CHLRE_15g635950v5 EGF-like domain-containing protein, Chlamydomonas reinhardtii

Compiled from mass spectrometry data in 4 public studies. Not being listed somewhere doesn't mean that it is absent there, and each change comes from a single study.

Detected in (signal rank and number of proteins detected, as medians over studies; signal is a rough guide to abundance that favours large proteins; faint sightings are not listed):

- cultured cells [no. 3000 of 7400 (2 studies, 1600 to 4500)]

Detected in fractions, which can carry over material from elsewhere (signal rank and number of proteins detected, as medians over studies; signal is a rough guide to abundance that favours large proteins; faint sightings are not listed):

- thylakoids, BN-PAGE gel region [no. 180 of 820 (1 study)]
- cultured cells, extracellular vesicles [no. 300 of 1400 (1 study)]